# rps-5, Small ribosomal subunit protein uS7, Neurospora crassa [Q7RVI1]

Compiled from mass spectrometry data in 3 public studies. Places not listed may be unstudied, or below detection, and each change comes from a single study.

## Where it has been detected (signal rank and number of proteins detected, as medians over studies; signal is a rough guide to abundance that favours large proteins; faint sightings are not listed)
cultured cells	no. 110 of 3200 (2 studies, 57 to 160)
conidia	no. 210 of 3600 (1 study)
mycelium	no. 220 of 3600 (1 study)